# Oryza sativa Plantacyanin (LOC_Os03g63390)

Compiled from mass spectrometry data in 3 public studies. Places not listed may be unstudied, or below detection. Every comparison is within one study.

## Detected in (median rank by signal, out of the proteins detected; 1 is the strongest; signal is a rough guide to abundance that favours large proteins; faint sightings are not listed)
  shoot (Oryza sativa with Rhizoctonia solani) [no. 1300 of 4300 (1 study)]
  shoot [no. 1400 of 4300 (1 study)]
  leaf [no. 1400 of 4500 (2 studies, 1100 to 1800)]

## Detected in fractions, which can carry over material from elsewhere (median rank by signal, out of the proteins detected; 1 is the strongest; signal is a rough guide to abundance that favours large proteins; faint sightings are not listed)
  shoot, extracellular vesicles [no. 1100 of 3900 (1 study)]